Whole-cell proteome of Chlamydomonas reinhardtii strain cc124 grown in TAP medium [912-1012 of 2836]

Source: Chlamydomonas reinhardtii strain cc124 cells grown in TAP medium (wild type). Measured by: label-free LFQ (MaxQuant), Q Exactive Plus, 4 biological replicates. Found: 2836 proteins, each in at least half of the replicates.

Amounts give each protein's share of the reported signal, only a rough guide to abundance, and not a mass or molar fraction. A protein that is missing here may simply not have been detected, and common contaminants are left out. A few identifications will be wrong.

912. RPN2 26S proteasome regulatory subunit___(1 of 1) K03032 - 26S proteasome regulatory subunit N2 (PSMD1, RPN2)	0.011%
913. CHLRE_12g517100v5 (1 of 2) 5.5.1.6 - Chalcone isomerase / Chalcone--flavanone isomerase	0.011%
914. PLSB1 Glycerol-3-phosphate acyltransferase, chloroplast precursor___(1 of 1) K00630 - glycerol-3-phosphate O-acyltransferase (ATS1)	0.011%
915. CHLRE_08g382800v5 (1 of 1) PF00036//PF07714//PF13499 - EF hand (EF-hand_1) // Protein tyrosine kinase (Pkinase_Tyr) // EF-hand domain pair (EF-hand_7)	0.011%
916. STT7 Serine/threonine-protein kinase stt7, chloroplastic	0.011%
917. RPT2 26S proteasome regulatory subunit___(1 of 1) K03062 - 26S proteasome regulatory subunit T2 (PSMC1, RPT2)	0.011%
918. CHLRE_11g479250v5 (1 of 1) K14319 - Ran GTPase-activating protein 1 (RANGAP1)	0.011%
919. CIM40 possible chloroplast protein translocon component Tic40	0.011%
920. CHLRE_10g447100v5 (1 of 2) K15414 - complement component 1 Q subcomponent-binding protein, mitochondrial (C1QBP)	0.011%
921. FAP237 Flagellar Associated Protein 237___(1 of 1) PTHR10900:SF77 - PROTEIN F26E4.7, ISOFORM A	0.011%
922. CHLRE_12g544050v5 (1 of 2) KOG0145 - RNA-binding protein ELAV/HU (RRM superfamily)	0.011%
923. TSE2 Glutamyl/glutaminyl-tRNA synthetase___(1 of 2) 6.1.1.17 - Glutamate--tRNA ligase / Glutamyl-tRNA synthetase	0.011%
924. CHLRE_07g352800v5 (1 of 1) PTHR35460:SF1 - TRANSLATION ELONGATION FACTOR EF-1 ALPHA	0.011%
925. MGE1 Mitochondrial GrpE homolog___(1 of 1) PTHR21237//PTHR21237:SF23 - GRPE PROTEIN // GRPE PROTEIN HOMOLOG, MITOCHONDRIAL	0.011%, detected in 3 of 4
926. CHLRE_16g694850v5 Arginine biosynthesis bifunctional protein ArgJ, chloroplastic	0.011%
927. ASK1 Aspartate kinase___(1 of 1) K00928 - aspartate kinase (lysC)	0.011%
928. TL19 Thylakoid llumen protein___(1 of 2) PTHR31407//PTHR31407:SF18 - FAMILY NOT NAMED // PSBP DOMAIN-CONTAINING PROTEIN 4, CHLOROPLASTIC	0.011%
929. CHLRE_12g498450v5 (1 of 1) K11493 - regulator of chromosome condensation (RCC1)	0.011%
930. NUOB22 NADH:ubiquinone oxidoreductase 14 kDa subunit___(1 of 1) K03965 - NADH dehydrogenase (ubiquinone) 1 beta subcomplex subunit 9 (NDUFB9)	0.011%
931. CHLRE_17g729150v5 (1 of 90) PF00076 - RNA recognition motif. (a.k.a. RRM, RBD, or RNP domain) (RRM_1)	0.011%
932. FKBP12 Peptidyl-prolyl cis-trans isomerase, FKBP-type, Flagellar Associated___(1 of 1) K09568 - FK506-binding protein 1	0.011%
933. DRP2 Dynamin-related GTPase, involved in circadian rhythms___(1 of 1) K01528 - dynamin GTPase (DNM)	0.011%
934. CPLD18 Conserved in the Plant Lineage and Diatoms___(1 of 2) PTHR33471:SF5 - EXPRESSED PROTEIN	0.011%
935. CHLRE_02g078507v5 (1 of 3) PF13326 - Photosystem II Pbs27 (PSII_Pbs27)	0.011%
936. FLVA thylakoid flavodiiron protein___(1 of 2) 1.5.3.22 - Coenzyme F420H(2) oxidase	0.011%
937. EIF1A Eukaryotic translation initiation factor 1A, eIF-1A___(1 of 1) K03236 - translation initiation factor 1A (EIF1A)	0.011%
938. CHLRE_06g308950v5 (1 of 2) KOG1792 - Reticulon	0.011%
939. IDH1	0.011%
940. CHLRE_09g386735v5 Acetyltransferase component of pyruvate dehydrogenase complex	0.011%
941. CHLRE_11g467712v5 (1 of 19) PF00686 - Starch binding domain (CBM_20)	0.011%
942. CHLRE_06g252450v5 (1 of 2) PTHR11702//PTHR11702:SF26 - DEVELOPMENTALLY REGULATED GTP-BINDING PROTEIN-RELATED // DEVELOPMENTALLY-REGULATED GTP-BINDING PROTEIN 2	0.011%
943. PLAP10 Plastid lipid associated protein___(1 of 16) PF04755 - PAP_fibrillin (PAP_fibrillin)	0.011%
944. CHLRE_08g376100v5 Inositol-phosphate phosphatase___(1 of 1) PTHR20854:SF5 - 3(2),5-BISPHOSPHATE NUCLEOTIDASE 1	0.011%
945. CHLRE_10g457700v5 calcium/calmodulin-dependent protein kinase type 1D-like___(1 of 1) K08794 - calcium/calmodulin-dependent protein kinase I (CAMK1)	0.01%
946. CHLRE_17g712300v5 //unknown protein//	0.01%
947. AOF7 Flavin-containing amine oxidase___(1 of 1) PTHR10742:SF287 - PROTEIN GLF-1	0.01%
948. PHC58 Pherophorin-chlamydomonas homolog 58___(1 of 70) PF12499 - Pherophorin (DUF3707)	0.01%
949. CHLRE_01g017600v5 Putative quinoprotein___(1 of 11) PF13360 - PQQ-like domain (PQQ_2)	0.01%
950. CHLRE_12g541800v5 (1 of 2) 3.4.21.26 - Prolyl oligopeptidase / Prolyl endopeptidase	0.01%
951. CHLRE_06g273413v5 (1 of 1) K14835 - ribosomal RNA methyltransferase Nop2	0.01%
952. CHLRE_12g554350v5 //unknown protein//	0.01%, detected in 3 of 4
953. RPN3 26S proteasome regulatory subunit___(1 of 1) K03033 - 26S proteasome regulatory subunit N3 (PSMD3, RPN3)	0.01%
954. TSL1 Leucyl-tRNA synthetase___(1 of 1) PTHR11946:SF7 - LEUCINE--TRNA LIGASE, MITOCHONDRIAL-RELATED	0.01%
955. CHLRE_19g750847v5 (1 of 1) PTHR10264//PTHR10264:SF27 - BAND 7 PROTEIN-RELATED // STOMATIN-LIKE PROTEIN 2, MITOCHONDRIAL	0.01%
956. CHLRE_04g213250v5 (1 of 4) 3.4.11.14 - Cytosol alanyl aminopeptidase / Soluble alanyl aminopeptidase	0.01%
957. CHLRE_12g495650v5 (1 of 2) PTHR19847 - WD40 REPEAT PROTEIN	0.01%
958. ELI2 Early light-inducible protein___(1 of 5) PTHR14154//PTHR14154:SF14 - UPF0041 BRAIN PROTEIN 44-RELATED // SUBFAMILY NOT NAMED	0.01%
959. MMP3 Matrix metalloproteinase___(1 of 37) 3.4.24.38 - Gametolysin / Lysin	0.01%
960. DPS1 Dihydrodipicolinate synthase___(1 of 1) 4.3.3.7 - 4-hydroxy-tetrahydrodipicolinate synthase / Dihydrodipicolinate synthetase	0.01%
961. CHLRE_07g343850v5 Armadillo repeat-containing protein 6	0.01%, detected in 3 of 4
962. CHLRE_03g158800v5 (1 of 1) 3.1.2.12 - S-formylglutathione hydrolase	0.01%
963. ATP6 Mitochondrial F1F0 ATP synthase subunit 6___(1 of 1) PTHR11410//PTHR11410:SF0 - ATP SYNTHASE SUBUNIT A // ATP SYNTHASE SUBUNIT A	0.01%
964. CPLD48 Conserved in the Plant Lineage and Diatoms___(1 of 3) PF07386 - Protein of unknown function (DUF1499) (DUF1499)	0.01%
965. FAP294 Coiled-Coil Flagellar Associated Protein 294___(1 of 5) PF13391 - HNH endonuclease (HNH_2)	0.01%
966. FAD6 Omega-6-fatty acid desaturase, chloroplast isoform___(1 of 1) K10255 - omega-6 fatty acid desaturase (delta-12 desaturase) (FAD6, desA)	0.01%
967. CHLRE_09g416850v5 (1 of 546) 2.7.11.1 - Non-specific serine/threonine protein kinase / Threonine-specific protein kinase	0.01%
968. CRB1 C1, subunit of the circadian RNA-binding protein CHLAMY1___(1 of 1) K13210 - far upstream element-binding protein (FUBP)	0.01%
969. CHLRE_16g685400v5 Uncharacterized protein	0.01%
970. CHLRE_13g562150v5 (1 of 1) PTHR23305:SF12 - GTP-BINDING PROTEIN-RELATED	0.01%
971. MYO1 Myosin heavy chain, class XI___(1 of 1) PTHR13140//PTHR13140:SF304 - MYOSIN // MYOSIN IA HEAVY CHAIN-RELATED	0.01%
972. ND5 NADH-ubiquinone oxidoreductase chain 5	0.01%
973. CHLRE_09g402450v5 (1 of 1) 3.6.4.8 - Proteasome ATPase / RP triple-A protein	0.01%
974. NTR3 NADPH dependent thioredoxin reductase___(1 of 2) PTHR22912//PTHR22912:SF183 - DISULFIDE OXIDOREDUCTASE // SUBFAMILY NOT NAMED	0.01%
975. ATS2 ATP-sulfurylase___(1 of 2) 2.7.7.4 - Sulfate adenylyltransferase / Sulfurylase	0.0099%
976. TEF13 Cyanobacterial aminoacyl-tRNA synthetase CAAD domain-containing protein	0.0099%
977. CNX5 Molybdopterin cofactor sulfurase___(1 of 1) PTHR14237//PTHR14237:SF30 - MOLYBDOPTERIN COFACTOR SULFURASE MOSC // MITOCHONDRIAL AMIDOXIME-REDUCING COMPONENT 1	0.0099%
978. SEC31 COP-II coat subunit___(1 of 1) K14005 - protein transport protein SEC31 (SEC31)	0.0098%
979. CHLRE_13g602350v5 (1 of 1) K01609 - indole-3-glycerol phosphate synthase (trpC)	0.0098%
980. ANK29 Uncharacterized protein	0.0097%
981. ALD6	0.0097%
982. CHLRE_13g603225v5 (1 of 2) K03924 - MoxR-like ATPase (moxR)	0.0097%
983. GWD2 alpha-glucan water dikinase___(1 of 5) 2.7.9.4 - Alpha-glucan, water dikinase / Starch-related R1 protein	0.0096%
984. CHLRE_09g392500v5 //unknown protein//	0.0096%
985. CHLRE_14g632775v5 (1 of 1) K03035 - 26S proteasome regulatory subunit N5 (PSMD12, RPN5)	0.0096%
986. RPL35 Cytosolic 80S ribosomal protein L35___(1 of 1) K02918 - large subunit ribosomal protein L35e (RP-L35e, RPL35)	0.0096%, detected in 2 of 4
987. EFG12 Putative organellar translation elongation factor EFG/EF2___(1 of 1) PTHR23115:SF165 - TYPA-LIKE TRANSLATION ELONGATION FACTOR SVR3-RELATED	0.0096%
988. RPL7AE Cytosolic 80S ribosomal protein L7ae___(1 of 1) K12845 - U4/U6 small nuclear ribonucleoprotein SNU13 (SNU13, NHP2L)	0.0096%
989. CHLG Chlorophyll synthetase___(1 of 1) 2.5.1.62 - Chlorophyll synthase	0.0096%
990. TRXz thioredoxin-related protein___(1 of 1) PTHR10438//PTHR10438:SF276 - THIOREDOXIN // THIOREDOXIN-LIKE PROTEIN CITRX, CHLOROPLASTIC	0.0095%
991. CHLRE_08g386000v5 Agenet-like domain-containing protein	0.0095%
992. CHLRE_16g670300v5 Nuclear pre-mRNA splicing factor and U1 snRNP Component___(1 of 1) K13217 - pre-mRNA-processing factor 39 (PRPF39, PRP39)	0.0095%
993. FAP295 Flagellar Associated Protein 295___(1 of 2) PTHR24353:SF37 - PROTEIN KINASE DC1-RELATED	0.0094%
994. GLD2 Glucose-6-phosphate dehydrogenase___(1 of 1) PTHR23429:SF3 - GLUCOSE-6-PHOSPHATE 1-DEHYDROGENASE 2, CHLOROPLASTIC-RELATED	0.0094%
995. CHLRE_04g213251v5 (1 of 4) 3.4.11.14 - Cytosol alanyl aminopeptidase / Soluble alanyl aminopeptidase	0.0094%
996. PRX3 Peroxiredoxin, type II___(1 of 2) PTHR10430//PTHR10430:SF16 - PEROXIREDOXIN // PEROXIREDOXIN-5, MITOCHONDRIAL	0.0094%
997. CHLRE_12g499800v5 //unknown protein//	0.0094%
998. UROS1 Uroporphyrinogen-III synthase___(1 of 1) 4.2.1.75 - Uroporphyrinogen-III synthase / Uroporphyrinogen-III cosynthetase	0.0093%
999. rpl20 Large ribosomal subunit protein bL20c	0.0093%
1000. UBC2 E2 Ubiquitin conjugating enzyme___(1 of 1) PTHR24067//PTHR24067:SF46 - UBIQUITIN-CONJUGATING ENZYME E2 // LD28904P	0.0093%
1001. CHLRE_02g082877v5 (1 of 2) K01875 - seryl-tRNA synthetase (SARS, serS)	0.0093%
1002. CHLRE_02g095146v5 //unknown protein//	0.0093%
1003. AAP1 Aspartyl aminopeptidase-like protein___(1 of 1) 3.4.11.21 - Aspartyl aminopeptidase	0.0093%
1004. NUO13 NADH:ubiquinone oxidoreductase 18 kDa subunit___(1 of 1) K11352 - NADH dehydrogenase (ubiquinone) 1 alpha subcomplex subunit 12 (NDUFA12)	0.0093%
1005. AMA3 Alpha-amylase___(1 of 3) K01176 - alpha-amylase (E3.2.1.1, amyA, malS)	0.0093%
1006. SRS4 Serine/arginine-rich pre-mRNA splicing factor___(1 of 2) K12896 - splicing factor, arginine/serine-rich 7 (SFRS7)	0.0092%
1007. INO1 Myo-inositol-1-phosphate synthase___(1 of 1) 5.5.1.4 - Inositol-3-phosphate synthase / Myo-inositol-1-phosphate synthase	0.0092%
1008. CGL108 Conserved in the Green Lineage___(1 of 1) PTHR12652//PTHR12652:SF10 - PEROXISOMAL BIOGENESIS FACTOR 11 // PEROXISOMAL MEMBRANE PROTEIN PMP27	0.0092%
1009. GTR26 Dolichyl-diphosphooligosaccharide-protein glycosyltransferase___(1 of 1) K12670 - oligosaccharyltransferase complex subunit beta (WBP1)	0.0092%
1010. CHLRE_02g142351v5 (1 of 2) K15631 - molybdenum cofactor sulfurtransferase (ABA3)	0.0092%
1011. TEF24 LrgB-like protein___(1 of 1) PTHR30249//PTHR30249:SF0 - PUTATIVE SEROTONIN TRANSPORTER // PLASTIDAL GLYCOLATE/GLYCERATE TRANSLOCATOR 1, CHLOROPLASTIC	0.0092%
1012. CHLRE_02g098250v5 Pyridoxamine 5-phosphate oxidase-like protein___(1 of 1) PTHR13343//PTHR13343:SF4 - CREG1 PROTEIN // SUBFAMILY NOT NAMED	0.0091%